CLO – 110 kDa U5 small nuclear ribonucleoprotein component CLO, Arabidopsis thaliana [Q9LNC5]

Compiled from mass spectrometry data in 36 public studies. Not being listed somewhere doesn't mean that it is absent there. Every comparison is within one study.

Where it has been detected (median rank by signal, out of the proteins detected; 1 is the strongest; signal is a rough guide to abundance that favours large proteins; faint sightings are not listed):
* mature pollen — rank 480 of 3700 (1 study)
* cell suspension culture — rank 570 of 4800 (1 study)
* root — rank 1300 of 6600 (5 studies, 890 to 2700)
* cultured cells — rank 1200 of 5100 (2 studies, 1100 to 1300)
* seedling — rank 1400 of 5400 (9 studies, middle half 1000 to 1800)
* whole plant — rank 1500 of 4800 (4 studies, 510 to 1900)
* seed — rank 2100 of 7800 (1 study)
* dry seed — rank 1300 of 2800 (1 study)
* shoot — rank 1700 of 4400 (5 studies, 1400 to 3800)
* embryo — rank 1200 of 1900 (1 study)
* leaf — rank 1700 of 3200 (3 studies, 790 to 1800)
* leaf epidermis (Arabidopsis thaliana with Fusarium graminearum) — rank 2000 of 3600 (1 study)
* leaf epidermis — rank 2200 of 3700 (1 study)

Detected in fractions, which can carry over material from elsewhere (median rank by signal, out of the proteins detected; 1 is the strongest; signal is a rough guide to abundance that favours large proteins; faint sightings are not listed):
* inflorescence, nuclei-enriched extract — rank 110 of 3200 (1 study)
* cultured cells, clathrin-coated vesicles — rank 230 of 3400 (1 study)
* root, plasma membrane — rank 360 of 4800 (1 study)
* cell suspension culture, soluble fraction — rank 750 of 6000 (1 study)
* leaf, cell wall — rank 490 of 2300 (1 study)
* seed, monosomes — rank 1000 of 6300 (1 study)
* seed, polysomes — rank 1500 of 5300 (1 study)

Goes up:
* leaves of 28-day-old Arabidopsis thaliana plants | pNHP1 line vs wild type | 1.5-fold (n=3)
* leaves of 28-day-old Arabidopsis thaliana plants | pNHP2 line vs wild type | 1.6-fold (n=3)

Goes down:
* seeds of Arabidopsis thaliana accession Cvi-0 vs seeds of Arabidopsis thaliana accession Col-0 | Cvi-0 vs Col-0, imbibed seeds, monosomal fraction | 3.3-fold (n=3)
* Arabidopsis thaliana Col-0 plants | carbon starvation vs control with carbon | 1.9-fold (n=4)
* Arabidopsis thaliana plants | carbon starvation vs control with carbon, in atg7 knockout | 1.9-fold (n=4)